# Homo sapiens DGKB (Diacylglycerol kinase beta) [Q9Y6T7]

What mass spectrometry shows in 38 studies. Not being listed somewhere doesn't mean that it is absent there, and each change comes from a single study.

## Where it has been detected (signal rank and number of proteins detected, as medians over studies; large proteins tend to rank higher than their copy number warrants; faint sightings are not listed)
temporal cortex; rank 880 of 4800 (2 studies, 730 to 1000)
premotor cortex; rank 790 of 3700 (1 study)
prefrontal cortex; rank 1300 of 8500 (1 study)
white matter; rank 1200 of 6900 (1 study)
dentate gyrus; rank 1200 of 4900 (1 study)
cerebral cortex; rank 1500 of 4600 (4 studies, 990 to 1800)
temporal lobe; rank 1500 of 3800 (1 study)
hippocampus; rank 1700 of 4200 (3 studies, 670 to 2700)
perirhinal cortex; rank 1900 of 4900 (1 study)
CA1 region of hippocampus; rank 2100 of 5300 (1 study)
entorhinal cortex; rank 2000 of 4800 (1 study)
parietal cortex; rank 1800 of 3700 (1 study)
middle temporal gyrus; rank 1900 of 3200 (1 study)
conventional CD4+ T cells; rank 1800 of 3000 (1 study)
olfactory bulb; rank 1900 of 2700 (1 study)
brain; rank 2400 of 4500 (2 studies, 2000 to 2700)
frontal cortex; rank 2200 of 3700 (3 studies, 400 to 3900)
sensorimotor cortex; rank 2200 of 3200 (1 study)
occipital cortex; rank 2500 of 3800 (1 study)
medulloblastoma; rank 3900 of 8200 (1 study)
high-grade glioma; rank 2900 of 4600 (1 study)
medulloblastoma tumor; rank 3900 of 8300 (1 study)
MRC-5 cells (Homo sapiens with Simian adenovirus Y25 with Severe acute respiratory syndrome coronavirus 2); rank 3600 of 5900 (1 study)
MRC-5 cells; rank 4000 of 5900 (1 study)
jejunal enterocytes; rank 4200 of 6200 (1 study)
jejunal enteroids; rank 4700 of 6700 (1 study)
colorectal tumor; rank 5800 of 10000 (1 study)
SH-SY5Y cells; rank 5600 of 8700 (1 study)
KCNR cells; rank 5600 of 8700 (1 study)
iPSC-derived neural cells; rank 5600 of 8300 (1 study)
Mast97 cells; rank 6000 of 8700 (1 study)

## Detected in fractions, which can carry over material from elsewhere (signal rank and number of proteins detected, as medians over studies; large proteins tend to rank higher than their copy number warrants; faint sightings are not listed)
angular gyrus, sarkosyl-insoluble fraction; rank 490 of 7500 (1 study)
brain, sarkosyl-insoluble fraction; rank 370 of 2500 (1 study)
angular gyrus, Sarkosyl-soluble fraction; rank 660 of 4000 (1 study)
cerebral cortex, insoluble fraction; rank 360 of 1200 (1 study)
frontal cortex, sarkosyl-insoluble fraction; rank 540 of 2100 (1 study)
cerebral cortex, synaptoneurosomes; rank 1200 of 5400 (1 study)

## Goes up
human induced pluripotent stem cells differentiated into keratinocytes in culture | day 17 of differentiation vs day 0 | 6-fold (n=5)
human jejunal enteroids derived from adult stem cells | apical-out suspension culture vs Matrigel culture, both in differentiation medium for 6 days | 2.3-fold (n=4)
human RPE1 cells arrested in G1 with palbociclib | palbociclib alone (enlarged) vs palbociclib plus Torin1 for 6 days | 1.6-fold (n=3)
human RPE1 cells arrested in G1 with palbociclib | enlarged cells vs contact-inhibited cells, both in palbociclib for 6 days | 1.5-fold (n=3)
human thymus tissue | type B3 thymoma vs type A thymoma | quantified only in thymoma B3 (n=5)

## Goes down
human CHLA-10 Ewing sarcoma cells with doxycycline-inducible EWSR1-FLI1 shRNA | doxycycline-induced EWSR1-FLI1 knockdown vs untreated | 2.4-fold (n=3)
human EW-1 Ewing sarcoma cells with doxycycline-inducible EWSR1-FLI1 shRNA | doxycycline-induced EWSR1-FLI1 knockdown vs untreated | 1.5-fold (n=3)
human EW-22 Ewing sarcoma cells with doxycycline-inducible EWSR1-FLI1 shRNA | doxycycline-induced EWSR1-FLI1 knockdown vs untreated | 3.3-fold (n=3)
human EW-3 Ewing sarcoma cells with doxycycline-inducible EWSR1-ERG shRNA | doxycycline-induced EWSR1-ERG knockdown vs untreated | 3-fold (n=3)
human EW-7 Ewing sarcoma cells with doxycycline-inducible EWSR1-FLI1 shRNA | doxycycline-induced EWSR1-FLI1 knockdown vs untreated | 1.7-fold (n=3)
conditioned medium of human LX-2 hepatic stellate cell line | TGF-β1 vs untreated | 1.9-fold (n=4)
human MHH-ES-1 Ewing sarcoma cells with doxycycline-inducible EWSR1-FLI1 shRNA | doxycycline-induced EWSR1-FLI1 knockdown vs untreated | 2.2-fold (n=3)
human POE Ewing sarcoma cells with doxycycline-inducible EWSR1-FLI1 shRNA | doxycycline-induced EWSR1-FLI1 knockdown vs untreated | 1.9-fold (n=3)
in vitro differentiated human SGBS adipocytes | 10 µM TBBPS vs DMSO (8 days) | 1.9-fold (n=4)
human SK-ES-1 Ewing sarcoma cells with doxycycline-inducible EWSR1-FLI1 shRNA | doxycycline-induced EWSR1-FLI1 knockdown vs untreated | 2.1-fold (n=3)
laser-microdissected grey matter of temporal cortex from human post-mortem brain | semantic dementia vs non-demented controls | 1.7-fold (n=22)
human UM-Chor1 chordoma cells expressing Cas9 | TBXT-inhibiting DARPin D4 vs control DARPin E3_5, both with IGFBP3 knockout | 1.7-fold (n=3)